# Neuropilin-1 (Nrp1), Mus musculus

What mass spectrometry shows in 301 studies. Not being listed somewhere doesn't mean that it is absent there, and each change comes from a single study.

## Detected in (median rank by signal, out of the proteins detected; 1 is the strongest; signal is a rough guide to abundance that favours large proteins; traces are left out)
- bronchoalveolar lavage fluid: #170 of 690 (4 studies, 77 to 240)
- blood myeloid cells: #500 of 6000 (1 study)
- brain endothelial cells: #680 of 4900 (2 studies, 520 to 840)
- kidney glomerulus: #1100 of 8800 (1 study)
- hippocampal neurons: #1100 of 7300 (2 studies, 870 to 1400)
- NCU10K cells: #820 of 3600 (1 study)
- amniotic fluid: #320 of 530 (1 study)
- blood serum: #430 of 950 (2 studies)
- lung: #1100 of 5000 (21 studies, middle half 860 to 1600)
- cultured hippocampal neurons: #1100 of 4400 (1 study)
- blood plasma: #540 of 1100 (7 studies, 440 to 1200)
- GT1-7 cells: #1100 of 3700 (1 study)
- MutuDC cells: #1500 of 6400 (1 study)
- podocytes: #1600 of 7400 (1 study)
- glomeruli: #1900 of 9700 (1 study)
- cerebral microvessels: #930 of 2300 (1 study)
- J774A.1 cells: #1500 of 5900 (1 study)
- glomerulus: #1500 of 6100 (5 studies, 1300 to 2100)
- cortical neurons: #1600 of 6000 (5 studies, 100 to 3900)
- lung tumor: #1600 of 5500 (1 study)
- cerebrospinal fluid: #970 of 1900 (3 studies, 800 to 1100)
- bone marrow-derived macrophages: #1600 of 5100 (11 studies, middle half 1200 to 1900)
- macrophages: #1700 of 5500 (2 studies, 1600 to 1800)
- cardiac outflow tract: #1900 of 6200 (1 study)
- pulmonary artery smooth muscle cells: #1200 of 2200 (1 study)
- tenocytes: #2000 of 6200 (1 study)
- pericytes: #1800 of 5000 (1 study)
- TtT/GF cells: #1200 of 2000 (1 study)
- urine: #1200 of 2000 (1 study)
- corpus callosum: #1900 of 5100 (2 studies, 300 to 3600)
- lung fibroblasts: #2300 of 7100 (1 study)
- brown adipose tissue: #1900 of 4600 (9 studies, middle half 1200 to 2100)
- mesangial cells: #1700 of 3500 (1 study)
- skin fibroblasts: #2100 of 5400 (1 study)
- lymph node fibroblastic reticular cells: #1500 of 2800 (1 study)
- synovial fluid: #1300 of 2000 (1 study)
- dentate gyrus: #1800 of 3800 (2 studies, 1700 to 1800)
- subcutaneous adipose tissue: #2700 of 8700 (1 study)
- embryonic cerebral cortex: #2100 of 5300 (1 study)
- visceral adipose tissue: #2800 of 8700 (1 study)
- liver endothelial cells: #1900 of 4100 (1 study)
- embryonic fibroblasts: #2500 of 6700 (13 studies, middle half 1200 to 3500)
- cultured microglia: #2600 of 7000 (1 study)
- heart infarct border zone: #1700 of 2900 (1 study)
- epididymal white adipose tissue: #2400 of 6200 (3 studies, 1600 to 3000)
- heart left ventricle: #2200 of 5000 (3 studies, 2100 to 2500)
- thalamus: #3000 of 8800 (1 study)
- aorta: #2100 of 4600 (2 studies, 1900 to 2400)
- diaphragm: #2500 of 6100 (1 study)
- adipose tissue: #2600 of 6500 (1 study)
- NIH-3T3 cells: #2300 of 5300 (2 studies, 1400 to 3300)
- hippocampus: #2300 of 5000 (26 studies, middle half 1700 to 2600)
- left atrium: #2400 of 5300 (2 studies, 2400 to 2500)
- glomerular endothelial cells: #2100 of 4000 (1 study)
- muscle: #2000 of 3500 (1 study)
- primary neurons: #3200 of 9200 (1 study)
- gonadal adipose tissue: #2800 of 6400 (1 study)
- heart: #2400 of 4500 (20 studies, middle half 2000 to 2800)
- right ventricle: #2500 of 4900 (3 studies, 2200 to 2900)
- right atrium: #2600 of 5500 (2 studies, 2500 to 2800)
- subcutaneous white adipose tissue: #2800 of 6100 (3 studies, 2300 to 3600)
- embryo head: #3200 of 7400 (1 study)
- BMA3.1A7 cells: #2700 of 5500 (1 study)
- olfactory bulb: #2700 of 5200 (2 studies, 2500 to 2900)
- fibroblasts: #3300 of 7900 (1 study)
- fetal liver HSPCs: #2300 of 3800 (1 study)
- liver sinusoidal endothelial cells: #3000 of 6500 (1 study)
- preosteoclasts: #2800 of 5600 (1 study)
- tendon: #2300 of 3600 (1 study)
- colon epithelial cells: #2600 of 4700 (1 study)
- hypothalamus: #3100 of 6700 (4 studies, 2600 to 4000)
- Hoxb8-derived macrophages: #2800 of 5100 (2 studies, 2100 to 3500)
- peritoneal macrophages: #3200 of 6800 (1 study)
- microglia: #3100 of 6000 (3 studies, 1500 to 3900)
- left ventricle: #2900 of 4900 (4 studies, 2300 to 3000)
- thoracic aorta: #3700 of 7900 (1 study)
- cerebral cortex: #3700 of 7800 (2 studies, 2800 to 4600)
- cardiomyocytes: #3200 of 5800 (2 studies, 2600 to 3800)
- immortalized bone marrow-derived macrophages: #3000 of 4900 (3 studies, 2400 to 3200)
- sciatic nerve: #3600 of 7000 (3 studies, 3500 to 4300)
- jejunum: #3800 of 7600 (2 studies, 2400 to 5200)
- kidney: #3400 of 6200 (12 studies, middle half 2900 to 4200)
- spinal cord macrophages: #4000 of 8400 (1 study)
- mammary xenograft tumor (Homo sapiens with Mus musculus): #4000 of 8100 (1 study)
- liver-recruited macrophages: #3000 of 4600 (1 study)
- intestine: #3200 of 5300 (2 studies, 1800 to 4700)
- immortalized macrophages: #3100 of 4900 (1 study)
- calvaria: #3100 of 4600 (1 study)
- bone marrow inflammatory monocytes: #3700 of 6700 (1 study)
- colon: #4200 of 8200 (2 studies, 2700 to 5800)
- neocortex: #3400 of 5100 (1 study)
- small cell lung cancer cells: #3600 of 5700 (1 study)
- somites: #4100 of 7500 (1 study)
- spleen: #4100 of 7600 (2 studies, 3200 to 5100)
- BV-2 cells: #4100 of 7100 (2 studies, 4000 to 4200)
- hepatoma cells: #4500 of 8600 (1 study)
- ovary: #4100 of 6900 (2 studies, 3100 to 5100)
- spinal cord stem cell cultures: #4400 of 7700 (1 study)
- brain: #4000 of 6300 (12 studies, middle half 3000 to 4500)
- bone marrow: #4000 of 6200 (1 study)
- Th2 cells: #4300 of 7200 (1 study)
- liver: #4400 of 7300 (11 studies, middle half 3400 to 5200)
- skeletal muscle: #4200 of 6500 (3 studies, 2100 to 4400)
- CD8 T cells: #4600 of 7100 (2 studies, 4200 to 4900)
- N9 microglia: #4300 of 6300 (1 study)
- IMG microglial cells: #4800 of 7700 (2 studies)
- stomach: #4900 of 7700 (2 studies, 4200 to 5600)
- large intestine: #4800 of 7300 (1 study)
- dorsal root ganglion: #5300 of 8800 (2 studies, 5000 to 5600)
- striatum: #5000 of 7800 (3 studies, 2800 to 6000)
- B16-F10 cells: #4900 of 7400 (1 study)
- thymus: #5100 of 8000 (1 study)
- CD4+ T cells: #5000 of 7400 (3 studies, 4600 to 5100)
- pancreas: #5200 of 7900 (1 study)
- anterior presomitic mesoderm: #5100 of 7500 (1 study)
- testis: #5800 of 8600 (1 study)

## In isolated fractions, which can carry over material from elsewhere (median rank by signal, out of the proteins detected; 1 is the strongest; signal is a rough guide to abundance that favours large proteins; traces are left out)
- M1 myeloid leukemia cells, cell surface: #25 of 800 (1 study)
- bone marrow-derived macrophages, phagosomes: #70 of 2100 (1 study)
- embryonic fibroblasts, cell surface: #63 of 570 (1 study)
- HCA1 hepatocellular carcinoma cells, extracellular vesicles: #72 of 560 (1 study)
- lung, integral membranes: #270 of 2200 (1 study)
- induced regulatory T cells, cell surface: #330 of 2400 (1 study)
- B16-F10 cells, extracellular vesicles: #300 of 1500 (1 study)
- brain endothelial cells, culture medium: #360 of 2000 (1 study)
- GT1-7 cells, light organelle pellet: #490 of 3500 (1 study)
- B16-F1R2 cells, extracellular vesicles: #320 of 1500 (1 study)
- dermal microvascular endothelial cells, extracellular vesicles: #500 of 3300 (1 study)
- B16-F1 cells, extracellular vesicles: #370 of 1500 (1 study)
- primary hepatocytes, culture medium: #640 of 2900 (1 study)
- GT1-7 cells, mitochondria: #740 of 3400 (1 study)
- primary myoblasts, cytoplasm: #820 of 3800 (1 study)
- hippocampus, FACS-sorted mossy fiber synaptosomes: #660 of 2400 (1 study)
- lung, extracellular vesicles: #840 of 3600 (1 study)
- J774 macrophages, light membranes: #790 of 3100 (1 study)
- embryonic fibroblasts, membranes: #970 of 3700 (1 study)
- heart, membranes: #1200 of 4900 (1 study)
- hippocampus, synaptosomes: #1700 of 8100 (1 study)
- MH-S cells, extracellular vesicles: #1200 of 4300 (1 study)
- lung, nuclear extract: #1600 of 7400 (1 study)
- brain endothelial cells, extracellular vesicles: #1400 of 4900 (1 study)
- bone marrow, membranes: #2300 of 8500 (1 study)
- cerebral cortex, synaptoneurosomes: #2400 of 8600 (1 study)

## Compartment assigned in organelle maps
- plasma membrane: cortical neurons, primary neurons, kidney, liver

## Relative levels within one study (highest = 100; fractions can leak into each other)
- mesangial cells 100, glomerular endothelial cells 61, podocytes 26
- cultured microglia 100, BV-2 cells 33, microglia 3
- hippocampus 100, cerebral cortex 27
- lung 100, subcutaneous white adipose tissue 36, gonadal adipose tissue 26, heart 22, down to kidney 10
- fractions of neural stem cells: nucleus 100, whole 55, cytosol 30
- hippocampus 100, septum 83, striatum 48, tectum 46, down to cerebellum 8
- fractions of 4T1 cells: small extracellular vesicles 100, motile vesicles 34, 2800 g pellet 30, large extracellular vesicles 19, down to blebbisomes 16

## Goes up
- trametinib plus nintedanib (3 days) vs untreated, in secreted proteins in concentrated culture supernatant of mouse 9091 pancreatic cancer cells: 2.3× (n=3)
- trametinib plus nintedanib (7 days) vs untreated, in secreted proteins in concentrated culture supernatant of mouse 9091 pancreatic cancer cells: 2.3× (n=3)
- anti-IgM (40 h) vs naive, in B cells purified from lymph nodes of adult C57BL/6 mice: quantified only in IgM (n=3)
- caloric restriction vs control diet, in blood plasma of UM-HET3 mice: 1.6× (n=26)
- GATA-2 -77 enhancer mutant vs wild type, in FACS-sorted blood progenitor cells from mice: 1.8× (n=3)
- Compound 27 Elovl1 inhibitor (5 days) vs vehicle, in cytoplasmic fraction of bone marrow cells from INR leukemic mice co-cultured with bone marrow endothelial cells: 2× (n=3)
- Compound 27 Elovl1 inhibitor (7 days) vs vehicle, in membrane fraction of bone marrow cells from INR leukemic mice co-cultured with bone marrow endothelial cells: 2.2× (n=3)
- LPS plus dexamethasone vs LPS alone (24 h), in bone marrow-derived macrophages differentiated in vitro with M-CSF from C57BL/6J mice: 1.8× (n=4)
- FOXK1 overexpression vs empty vector, non-stimulated, in primary CD4+ T cells from mice transduced with a Foxk1 vector vs primary CD4+ T cells from mice transduced with an empty vector: 1.9× (n=4)
- FOXK1 overexpression vs empty vector, both activated with CD3/CD28 for 24 h, in primary CD4+ T cells from mice transduced with a Foxk1 vector vs primary CD4+ T cells from mice transduced with an empty vector: 1.6× (n=4)
- SGC-0946 vs DMSO, in mouse CD8 T cells activated and expanded in culture for 8 days: 5.6× (n=4)
- CD3/CD28 stimulation for 48 h vs not stimulated, Foxk1 knockout, in CD8+ T cells from wild-type mice: quantified only in KO 48 h (n=4)
- TCR restimulation (4 h) vs unstimulated, in cytotoxic CD8+ T cells (CTL) generated in culture from P14 TCR-transgenic mouse lymphocytes: quantified only in TCR 4 h (n=3)
- CYLD-deficient vs wild-type, day 3 of reprogramming, in mouse embryonic fibroblasts and early iPSC colonies during reprogramming with Yamanaka factors: 3.2× (n=3)
- 8 weeks high-fat diet vs 8 weeks regular chow, in epididymal visceral white adipose tissue of mice: 2.9× (n=5)
- 4 weeks high-fat diet then 4 weeks chow vs 8 weeks regular chow, in epididymal visceral white adipose tissue of mice: 2.8× (n=5)
- 6-AN/Cys@ZIF-8 (24 h) vs untreated, in mouse Hepa1-6 hepatoma cells: 1.8× (n=4)
- CDAHFD vs regular chow, in liver of mice: 1.9× (n=6)
- osmotic stress (sucrose 450 mosm/L, 24 h) vs control medium, both mock transfected, in mouse embryonic fibroblast (MEF) cells: 4× (n=5)
- osmotic stress (sucrose 450 mosm/L, 24 h) vs control medium, both Bpgm knockdown, in mouse embryonic fibroblast (MEF) cells: 3.5× (n=5)
- bafilomycin A1 vs mock, in MutuDC dendritic cell line from mouse: 1.9× (n=3)
- cerulein-induced acute pancreatitis vs sham, in pancreas of mice: 4.1× (n=6)
- IFN-γ activation vs resting, in phagosomes isolated from RAW264.7 mouse macrophages: 21× (n=3)
- smooth muscle-specific LRP1 knockout vs wild type, in superior mesenteric artery of 14-week-old mice: quantified only in LRP1 knockout (n=4)
- hypoxia vs normoxia, wild type, in murine T cells: 2.7× (n=4)
- NHWD870 (4 mg/kg, 3 weeks) vs untreated, in testis of six-week-old male C57 mice: 1.6× (n=3)

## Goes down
- Myc knockout vs control, in splenic follicular B cells from mice, sorted and activated in culture with anti-IgM and IL-4 for 24 h: quantified only in Control (n=3)
- TLR9 ligand added vs none, in wild-type B cells stimulated with anti-IgM and anti-CD40, in splenic CD23+ B cells from mice, purified and stimulated in vitro: 3× (n=4)
- TLR9 ligand added vs none, in Rock1 knockout B cells stimulated with anti-IgM and anti-CD40, in splenic CD23+ B cells from mice, purified and stimulated in vitro: 3.7× (n=4)
- 5 days after Trypanosoma brucei brucei infection vs before infection, in haptoglobin-knockout mice, in blood plasma of haptoglobin-knockout mice: 2.1× (n=4)
- 12 days after Trypanosoma brucei brucei infection vs before infection, in control Black mice, in blood plasma of C57BL/6 (Black) mice: 1.6× (n=3)
- 12 days after Trypanosoma brucei brucei infection vs before infection, in haptoglobin-knockout mice, in blood plasma of haptoglobin-knockout mice: 3× (n=3)
- M1 polarisation vs M0, wild-type macrophages, in conditioned medium (secretome) of cultured wild-type mouse bone marrow-derived macrophages: 1.9× (n=4)
- LPS (10 ng/ml, 24 h) vs untreated, in bone marrow-derived macrophages differentiated in vitro with M-CSF from C57BL/6J mice: 3.8× (n=4)
- 4 weeks vs 1 week of age, in brain of C57BL/6J mice: 1.6× (n=9)
- LPS (48 h) vs unchallenged, wild type mice, in bronchoalveolar lavage fluid of mice: 6.3×
- LPS (48 h) vs unchallenged, mannose receptor knockout mice, in bronchoalveolar lavage fluid of mice: 4.7×
- day 3 vs day 0 of reprogramming, wild-type, in mouse embryonic fibroblasts and early iPSC colonies during reprogramming with Yamanaka factors: 4.9× (n=3)
- day 3 vs day 0 of reprogramming, CYLD-deficient, in mouse embryonic fibroblasts and early iPSC colonies during reprogramming with Yamanaka factors: 2.1× (n=3)
- 200 nM halofuginone (5 h) vs untreated, in eIF2α A/A cells, in mouse embryonic fibroblasts with non-phosphorylatable eIF2α (S51A, A/A): 1.4× (n=2)
- medium from Atg7 knockout adipocytes vs medium from wild type adipocytes, both on high-fat diet, in medium conditioned for 24 h by gonadal white adipose tissue adipocytes from high-fat-diet-fed mice: 1.9× (n=4)
- interleukin-4 (24 h) vs untreated, in wild type cells, in immortalized adult-derived mouse microglial (IMG) cells: 1.6× (n=3)
- LPS (24 h) vs untreated, in wild type cells, in immortalized adult-derived mouse microglial (IMG) cells: 3.3× (n=3)
- interleukin-4 (24 h) vs untreated, in Kdm5b knockout cells, in immortalized adult-derived mouse microglial (IMG) cells: 1.6× (n=3)
- LPS (24 h) vs untreated, in Kdm5b knockout cells, in immortalized adult-derived mouse microglial (IMG) cells: 2.5× (n=3)
- LPS (6 h) vs untreated, in immortalized mouse macrophages (wild type): 2× (n=3)
- LPS (24 h) vs untreated, in immortalized mouse macrophages (wild type): 2.5× (n=3)
- LPS (24 h) vs untreated, in MARCKS knockout cells, in immortalized mouse macrophages with CRISPR MARCKS knockout: 2.3× (n=3)
- Coxiella burnetii infection vs uninfected, in extracellular vesicles from J774 mouse macrophage cultures: 1.9×
- LPS vs saline control, in lung of adult male C57BL/6 mice: 1.9× (n=3)
- LPS plus insulin vs saline control, in lung of adult male C57BL/6 mice: 2.2× (n=3)
- bleomycin (21 days) vs PBS, in wild type, in lung of adult C57BL/6J mice: 1.3× (n=3)
- Neisseria OMVs (50 µg/mL, 24 h) vs PBS, in mouse macrophages in culture: 5.9× (n=3)
- LPS (100 ng/ml, 24 h) vs untrained, in macrophages differentiated in culture from mouse Hoxb8 progenitors with M-CSF: 4.2× (n=4)
- poly(I:C) (10 µg/ml, 24 h) vs untrained, in macrophages differentiated in culture from mouse Hoxb8 progenitors with M-CSF: 6.7× (n=4)
- Tmed6 knockdown vs control, in mouse MIN6 pancreatic beta-cells: 2.1× (n=4)
- monocytic MDSC vs TAM, in purified monocytic myeloid-derived suppressor cells differentiated ex vivo from bone marrow of C57BL/6 mice vs ex vivo differentiated bone marrow-derived myeloid cells of C57BL/6 mice cultured in B16F0-MCSF conditioned medium: 3× (n=3)
- CpG vs mock, in MutuDC dendritic cell line from mouse: 8.2× (n=3)
- BB94 vs DMSO, in conditioned medium of cultured pancreatic cancer cells derived from KPCP mouse tumors: 1.7× (n=3)
- RANKL vs no RANKL, both with M-CSF and arginine, in preosteoclasts derived from mouse bone marrow cells cultured with M-CSF: 2.1× (n=4)
- zygotene vs leptotene spermatocytes, in sorted male germ cells from mouse testis: 2.2× (n=3)

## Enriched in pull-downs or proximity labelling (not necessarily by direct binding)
- anti-IgLON5 antibody-induced IgLON5 cluster proximity labeling vs control IgG labeling, in primary hippocampal neurons from wild-type neonatal mice cultured to DIV12, biotinylated by antibody-guided proximity labeling: 6.5× (n=4)
- hydroxylamine-treated vs no-hydroxylamine control, untreated cells, in acyl-biotin exchange pull-downs from immortalized mouse bone marrow-derived macrophages: 6.3× (n=3)
- hydroxylamine-treated vs no-hydroxylamine control, LPS-stimulated cells, in acyl-biotin exchange pull-downs from immortalized mouse bone marrow-derived macrophages: 5.5× (n=3)
- TGM4 pull-down vs control pull-down, in neutravidin pull-downs from mouse J774A.1 macrophage cells: quantified only in TGM4 (n=3)

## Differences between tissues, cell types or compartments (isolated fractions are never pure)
- MoVes vs small EVs, in extracellular vesicles from mouse 4T1 breast cancer cells: 2.6× lower (n=3)
- MoVes vs large EVs, in extracellular vesicles from mouse 4T1 breast cancer cells: 1.5× higher (n=3)
- brain capillary fraction vs whole brain lysate, in Mus musculus: 1.8× higher (n=4)
- isolated brain endothelial cells vs full brain tissue, in Mus musculus: 1.6× lower (n=4)
- cerebellum vs hippocampus, males, in Mus musculus synaptic membranes: quantified only in hippocampus male (n=4)
- lung vs kidney, in Mus musculus: quantified only in lung (n=3)
- lung vs liver, ZT7, in Mus musculus nuclear extract: 17× higher (n=3)
- lung vs liver, ZT10, in Mus musculus nuclear extract: 26× higher (n=3)
- mesangial cells vs endothelial cells, in Mus musculus: 1.6× higher (n=5)
- nucleus vs whole cell input, in mouse neural stem cells: 1.7× higher (n=4)
- nucleus vs cytosol, in mouse neural stem cells: 3.1× higher (n=4)
- podocytes vs endothelial cells, in Mus musculus: 2.4× lower (n=5)
- right atrium vs right ventricle, in heart tissue of mice: 1.5× lower (n=3)
- somites vs anterior PSM at timepoint 1, in Mus musculus: 2.2× higher (n=4)
- somites vs anterior PSM at timepoint 2, in Mus musculus: 2.6× higher (n=4)
- exosomes vs parental cell lysate, in Mus musculus T-cell blasts: 5.8× higher (n=3)

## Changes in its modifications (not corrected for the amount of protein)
- Y899 phosphotyrosine (P97333): Fgfr2 lacking exon 18 vs full-length Fgfr2, in mouse NMuMG mammary epithelial cells stably expressing the indicated construct: 3.1× lower (n=3)